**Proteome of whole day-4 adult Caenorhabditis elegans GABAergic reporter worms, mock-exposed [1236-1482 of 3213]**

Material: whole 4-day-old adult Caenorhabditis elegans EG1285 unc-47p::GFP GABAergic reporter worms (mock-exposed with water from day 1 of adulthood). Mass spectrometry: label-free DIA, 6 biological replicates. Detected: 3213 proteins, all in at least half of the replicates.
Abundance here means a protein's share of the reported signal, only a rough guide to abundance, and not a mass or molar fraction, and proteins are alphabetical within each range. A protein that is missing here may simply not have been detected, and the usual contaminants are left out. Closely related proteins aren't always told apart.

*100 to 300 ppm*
gene name,accession,name
agl-1,O62334,Glycogen debranching enzyme
aqp-7,A0A6V7QYI0,AQuaPorin or aquaglyceroporin related
B0035.3,Q17432,Macro domain-containing protein
byn-1,Q20932,Uncharacterized protein byn-1
C09G9.1,L8E6N6,GtrA domain-containing protein
C29F5.1,Q18310,START domain-containing protein
CELE_F53B3.6,Q20711,RNA-binding protein 6
CELE_F59B1.2,O61880,Secreted protein
CELE_Y76B12C.3,Q9N4C6,Sep15_SelM domain-containing protein
ctl-2,Q27487,Peroxisomal catalase 1
dig-1,Q09165,Mesocentin
dod-19,A0A0K3AVF2,Downstream Of DAF-16 (Regulated by DAF-16)
dpy-23,P35603,AP-2 complex subunit mu
drr-2,O45781,RRM domain-containing protein
dut-1,G5EET2,Deoxyuridinetriphosphatase
eftu-2,Q23463,Tr-type G domain-containing protein
exos-9,Q20128,Exosome complex component RRP45
F58F12.1,Q09544,"ATP synthase subunit delta, mitochondrial"
gspd-1,Q27464,Glucose-6-phosphate 1-dehydrogenase
gst-5,Q09596,Probable glutathione S-transferase 5
guk-1,A5HU98,guanylate kinase
hoe-1,O44476,Zinc phosphodiesterase ELAC protein 2 homolog
ifd-1,Q86DC6,Intermediate filament protein ifd-1
ifg-1,A0A486WX07,MIF4G domain-containing protein
jac-1,Q9U308,Juxtamembrane domain-associated catenin
mcm-3,Q9XVR7,DNA replication licensing factor MCM3
mcm-6,P34647,DNA replication licensing factor mcm-6
mpst-3,H9G340,MercaptoPyruvate SulfurTransferase homolog
npl-4.2,Q95QZ9,Nuclear protein localization protein 4 homolog 2
nrf-5,Q93796,Nose resistant to fluoxetine protein 5
pas-2,Q27488,Proteasome subunit alpha type-2
pept-1,Q21219,Peptide transporter family 1
pgp-6,G1K0X0,p-GlycoProtein related
R144.12,Q629J5,Uncharacterized protein R144.12
rps-19,O18650,Small ribosomal subunit protein eS19
srrt-1,Q966L5,Serrate RNA effector molecule homolog
sup-26,D5MCQ1,SUPpressor
tbc-14,A0A168H1X0,Rab-GAP TBC domain-containing protein
trpp-6,Q9XU81,TRansport Protein Particle
tsfm-1,Q20819,"Elongation factor Ts, mitochondrial"
ugt-49,Q17399,UDP-glucuronosyltransferase
unc-115,Q19240,Actin-binding lim zn-finger protein limatin involved in axon guidance
wah-1,Q9U229,Worm AIF (Apoptosis inducing factor) Homolog
wars-1,G5EDY2,tryptophan--tRNA ligase
znf-622,Q18037,C2H2-type domain-containing protein

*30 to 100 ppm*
gene,accession,protein name
4D656,G5EBI0,Endoplasmic reticulum transmembrane protein
abcf-2,G5EFG4,"ABC transporter, class F"
abts-1,B3WFV9,Anion exchange protein
acl-1,Q93841,Putative 1-acyl-sn-glycerol-3-phosphate acyltransferase acl-1
acly-2,P90731,ATP-citrate synthase
acox-1.6,Q93839,Acyl-coenzyme A oxidase
aly-1,Q17561,FoP_duplication domain-containing protein
ama-1,P16356,DNA-directed RNA polymerase II subunit RPB1
ani-1,Q9XTT4,Anillin-like protein 1
anp-1,Q1HB04,Aminopeptidase
B0001.4,Q17413,Probable uridine-cytidine kinase
B0416.5,Q11073,Uncharacterized protein B0416.5
C01A2.4,O02208,Charged multivesicular body protein 2b
C06H2.2,Q17764,START domain-containing protein
C10B5.3,O16319,Uncharacterized protein
C18B2.3,Q18074,Uncharacterized protein
C18B2.5,H2KYV3,G domain-containing protein
C23H3.2,H2KYX4,DUF3810 domain-containing protein
C27B7.5,Q18244,CCHC-type domain-containing protein
C29E4.12,Q8MNU8,Protein FMC1 homolog
C34C12.8,Q18421,"GrpE protein homolog, mitochondrial"
cbs-1,G5EFH8,Cystathionine beta-synthase cbs-1
ccr-4,G5EE09,poly(A)-specific ribonuclease
cdap-2,Q6A573,CD2AP homolog
CELE_D1022.4,Q18926,DLH domain-containing protein
CELE_D1086.6,O17729,ShKT domain-containing protein
CELE_E04F6.9,Q19064,Periplasmic protein
CELE_F01F1.15,Q95QN1,DUF3456 domain-containing protein
CELE_F08F8.7,Q95ZW2,Ribulose-phosphate 3-epimerase
CELE_F17A9.4,O16214,Oxidored_FMN domain-containing protein
CELE_F23B12.4,A8WHS3,ShKT domain-containing protein
CELE_F38A1.8,G4RYA5,SRP54 domain-containing protein
CELE_F39H12.3,Q20199,RIIa domain-containing protein
CELE_F42C5.9,Q20329,PH domain-containing protein
CELE_F42F12.4,Q20340,Acireductone dioxygenase
CELE_F46C5.9,G5EFD7,WD_REPEATS_REGION domain-containing protein
CELE_F53G2.12,A0A2R8F5A8,Complex1_LYR_dom domain-containing protein
CELE_F55B11.3,O17893,Secreted protein
CELE_K02B12.7,P90904,Arf-GAP domain-containing protein
CELE_K04C2.2,Q21210,TOG domain-containing protein
CELE_K11D12.13,Q4R127,BPTI/Kunitz inhibitor domain-containing protein
CELE_M01H9.3,Q95ZL3,Expressed conserved protein
CELE_M142.5,A0A486WUL5,AD domain-containing protein
CELE_M57.2,Q9TYY0,Geranylgeranyl transferase type-2 subunit alpha
CELE_R31.2,Q1NZ18,ANK_REP_REGION domain-containing protein
CELE_T12D8.5,O45783,Secreted protein
CELE_T14G8.3,Q22515,Hypoxia up-regulated protein 1
CELE_T19B10.2,Q22562,DUF19 domain-containing protein
CELE_T20G5.9,Q22615,Partner of Y14 and mago
CELE_T23G11.7,O45812,Vacuolar protein sorting-associated protein VTA1
CELE_T24H7.2,Q22758,Hypoxia up-regulated protein 1
CELE_W05B5.1,F5GUG6,Uncharacterized protein
CELE_W08F4.3,O02109,Sigma non-opioid intracellular receptor 1
CELE_W09D10.1,O18181,Arf-GAP domain-containing protein
CELE_Y116A8C.30,E8MDW0,NADH dehydrogenase [ubiquinone] 1 alpha subcomplex subunit 12
CELE_Y53G8AR.9,Q9N3F7,Zinc finger CCCH domain-containing protein 10
CELE_Y54H5A.1,Q9N393,CAF1C_H4-bd domain-containing protein
CELE_Y61A9LA.10,Q9N306,Bms1-type G domain-containing protein
CELE_Y71H2AM.1,Q9BL28,Probable tRNA N6-adenosine threonylcarbamoyltransferase
CELE_Y92H12BR.2,Q9BPN9,FoP_duplication domain-containing protein
CELE_Y94H6A.10,Q75MI6,"Ulp1 protease family, C-terminal catalytic domain containing protein"
CELE_Y97E10AR.6,Q965R9,BSD domain-containing protein
CELE_ZK105.1,Q965Z4,DUF19 domain-containing protein
CELE_ZK6.11,H2L0Q1,Downstream Of DAF-16 (Regulated by DAF-16)
cfim-1,Q93716,Cleavage and polyadenylation specificity factor subunit 5
cfim-2,C1P629,Cleavage Factor IM (CFIm) homolog
clec-266,H2KZ06,C-type lectin domain-containing protein
clpp-1,Q27539,"ATP-dependent Clp protease proteolytic subunit 1, mitochondrial"
clu-1,P34466,Clustered mitochondria protein homolog
cope-1,O62246,Coatomer subunit epsilon
copz-1,O17901,Probable coatomer subunit zeta
cpi-2,G5ECM9,Cystatin cpi-2
cps-6,Q95NM6,"Endonuclease G, mitochondrial"
csn-1,Q9GS00,COP9 signalosome complex subunit 1
cyn-10,P52017,Peptidyl-prolyl cis-trans isomerase 10
cyp-25a2,Q1HB05,CYtochrome P450 family
dbn-1,Q9XUT0,DreBriN 1/DreBriN-like (Where Drebrin is from Developmentally REgulated BRaIN protein) family homolog
dbt-1,Q23571,"Lipoamide acyltransferase component of branched-chain alpha-keto acid dehydrogenase complex, mitochondrial"
dhp-1,Q21773,Dihydropyrimidinase 1
dhs-13,O16619,"DeHydrogenases, Short chain"
dhs-6,Q09979,SCP2 domain-containing protein
dlat-2,O45279,2-oxoacid_dh domain-containing protein
E02H1.6,Q09527,Adenylate kinase isoenzyme 6 homolog
ebp-2,Q9XXA2,Microtubule End Binding Protein
ech-2,D1MN80,Enoyl-CoA Hydratase
ech-4,Q09603,ACB domain-containing protein
emb-5,P34703,Suppressor of Ty 6 homolog
ensa-1,Q9XU56,ENdoSulfine Alpha
ENSEMBL:ENSBTAP00000024462,ENSEMBL:ENSBTAP00000024462,
epn-1,Q9BI71,ENTH domain-containing protein
exc-4,Q8WQA4,Chloride intracellular channel exc-4
F26H9.5,P91856,Probable phosphoserine aminotransferase
F37F2.2,O61749,Probable signal recognition particle 19 kDa protein
F44B9.8,P34429,Probable replication factor C subunit 5
F54D1.6,Q20762,Uncharacterized protein F54D1.6
F55F8.3,P91341,Periodic tryptophan protein 2 homolog
F56F10.1,P90893,Putative serine protease F56F10.1
F57B9.1,Q20939,Putative pyridoxamine 5'-phosphate oxidase
fahd-1,P34673,"Oxaloacetate tautomerase fahd-1, mitochondrial"
fecl-1,G5EBW5,FErroChelatase-Like
glrx-21,Q9N4P2,Glutaredoxin domain-containing protein
gop-3,P46576,SAM50-like protein gop-3
hgrs-1,Q17796,Hepatocyte growth factor-regulated tyrosine kinase substrate
him-1,O01789,Structural maintenance of chromosomes protein 1
hipr-1,Q02328,Huntington interacting protein related 1
hpo-6,Q95Y17,Downstream Of DAF-16 (Regulated by DAF-16)
iff-2,Q20751,Eukaryotic translation initiation factor 5A-2
inos-1,G5ED01,inositol-3-phosphate synthase
ivns-1,Q21854,BTB domain-containing protein
K11H12.1,P91375,Putative bolA-like protein K11H12.1
kcc-1,S6FWN4,K+/Cl- Cotransporter
kgb-1,O44408,GLH-binding kinase 1
krr-1,O16311,KRR1 small subunit processome component
lap-1,P34629,Leucine aminopeptidase 1
let-268,Q20679,Multifunctional procollagen lysine hydroxylase and glycosyltransferase
lpd-9,D5MCR9,LiPid Depleted
lpin-1,Q9XXT5,LNS2 domain-containing protein
mbf-1,Q9XTV4,HTH cro/C1-type domain-containing protein
mcm-4,Q95XQ8,DNA replication licensing factor mcm-4
mlc-7,Q69Z12,Myosin Light Chain
mop-25.1,Q21643,MO25 (MOuse embryo scaffolding Protein) homolog
mpst-1,O17730,Putative thiosulfate sulfurtransferase mpst-1
mrpl-16,Q22140,"39S ribosomal protein L16, mitochondrial"
mrpl-51,Q22438,Large ribosomal subunit protein mL51
mrps-14,P49391,Small ribosomal subunit protein uS14m
mrps-22,Q9U3Q0,"Mitochondrial Ribosomal Protein, Small"
mtch-1,H2KYJ5,MiTochondrial Carrier Homolog
ndrr-1,Q9U283,Protein NDRG3
nid-1,C7FZU3,NIDogen (Basement membrane protein)
npp-11,O01576,Nuclear Pore complex Protein
npp-12,P91495,Nuclear Pore complex Protein
npp-13,Q9BKT9,Nuclear pore protein
npp-19,Q09601,Nucleoporin NUP35
npp-20,Q9N4A7,Protein SEC13 homolog
npp-23,B3GWB1,Nuclear Pore complex Protein
nsf-1,Q94392,Vesicle-fusing ATPase
nucb-1,Q20384,NUCleoBindin homolog
oig-2,Q9XWM1,Ig-like domain-containing protein
pas-4,Q95005,Proteasome subunit alpha type-7
phat-4,O16424,PHAryngeal gland Toxin-related
pmp-2,Q18598,Peroxisomal Membrane Protein related
pod-2,H2L0M0,acetyl-CoA carboxylase
pqn-83,Q69YZ0,CX domain-containing protein
prp-21,G5ECL3,Pre-RNA processing 21
R05D3.9/R05D3.10,P34542,Uncharacterized protein R05D3.9
R151.8A,G5EG26,R151.8A protein
rab-18,Q8MXS1,Ras-related protein Rab-18
raga-1,Q22743,RAs-related GTP-binding protein A
ran-2,P34342,Ran GTPase-activating protein 2
ran-5,Q21961,RanBD1 domain-containing protein
rde-12,P90897,DEAD-box ATP-dependent RNA helicase rde-12
rde-4,G5EBF5,RNA interference promoting factor
riok-1,O44959,Serine/threonine-protein kinase RIO1
riok-2,Q95Q34,Serine/threonine-protein kinase RIO2
rnp-6,Q9N3S4,Poly(U)-binding-splicing factor rnp-6
rpb-2,Q10578,DNA-directed RNA polymerase II subunit RPB2
rps-26,O45499,Small ribosomal subunit protein eS26
rsp-6,Q18409,"Probable splicing factor, arginine/serine-rich 6"
sao-1,C6KRN1,Suppressor of aph-1
sart-3,Q17430,"Spliceosome associated factor 3, U4/U6 recycling protein"
sec-11,Q9N3D0,Signal peptidase complex catalytic subunit SEC11
sec-61.a,O18239,Plug_translocon domain-containing protein
sfa-1,G5EF97,Branchpoint-bridging protein
skpo-3,H2KZ53,ShKT domain-containing protein
slc-25a21,O62347,SLC (SoLute Carrier) homolog
snr-4,Q18786,Probable small nuclear ribonucleoprotein Sm D2
snr-7,Q9N4G9,Probable small nuclear ribonucleoprotein G
snrp-200,Q9U2G0,U5 small nuclear ribonucleoprotein 200 kDa helicase
spp-3,Q22336,Saposin B-type domain-containing protein
spt-5,Q21338,Transcription elongation factor SPT5
sqd-1,Q8MXR6,Homologous to Drosophila SQD (Squid) protein
srp-1,G5EE40,SERPIN domain-containing protein
SRP54,G5EE80,Signal recognition particle 54 kDa protein
sth-1,G5ECQ4,Novel protein
swsn-6,Q9N4N4,SWI/SNF nucleosome remodeling complex component
taco-1,Q965T4,Translational Activator of Cytochrome c Oxidase
tag-10,A0A131MBC3,Translocation protein TolB
teg-1,Q9NAH3,Tumorous Enhancer of Glp-1(Gf)
teg-4,O44985,CPSF_A domain-containing protein
tin-13,O45319,Mitochondrial import inner membrane translocase subunit tim-13
tns-1,H2L045,Tensin homolog
tost-1,Q18490,Protein tost-1
ttr-59,H2KYJ2,TransThyretin-Related family domain
uaf-2,A0A0K3AXF6,U2AF splicing factor
uba-2,Q9NAN1,SUMO-activating enzyme subunit uba-2
ubc-18,Q21633,Ubiquitin-conjugating enzyme E2 ubc-18
ufl-1,Q17750,E3 UFM1-protein ligase 1 homolog
ula-1,Q18217,NEDD8-activating enzyme E1 regulatory subunit
unc-108,A0A2C9C2Y0,Ras-related protein Rab-2
unc-33,Q01630,Protein unc-33
unc-37,O02482,Transcription factor unc-37
unc-43,O62305,Calcium/calmodulin-dependent protein kinase type II
unc-57,B1V8A0,Endophilin-A homolog
upp-1,Q23588,Uridine and thymidine phosphorylase
vit-3,Q9N4J2,Vitellogenin-3
xpo-1,Q23089,Importin N-terminal domain-containing protein
Y105C5B.9,Q9NAM7,Phytanoyl-CoA dioxygenase domain-containing protein 1 homolog
Y92H12BR.3,Q9BPN8,Uncharacterized protein Y92H12BR.3
ykt-6,Q9TXZ9,YKT6 (Yeast v-SNARE) homolog
ZK1098.4,P34604,Translation initiation factor eIF2B subunit alpha
ZK512.7,P34645,Uncharacterized protein ZK512.7
ZK686.2,P34668,Putative ATP-dependent RNA helicase ZK686.2